H(2)/formate:CoB-CoM heterodisulfide,ferredoxin reductase subunit C2 (hdrC2) in Methanococcus maripaludis

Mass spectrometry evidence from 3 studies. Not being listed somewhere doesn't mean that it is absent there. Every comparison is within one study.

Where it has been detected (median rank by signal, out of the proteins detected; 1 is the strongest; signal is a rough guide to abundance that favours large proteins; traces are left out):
• cultured cells (Methanococcus maripaludis with Desulfovibrio vulgaris): #92 of 3000 (1 study)
• cultured cells: #110 of 730 (3 studies, 88 to 110)

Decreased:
• HR2 coculture sample 1000 vs ancestral coculture, in syntrophic coculture of Methanococcus maripaludis and Desulfovibrio vulgaris: 1.6× (n=5)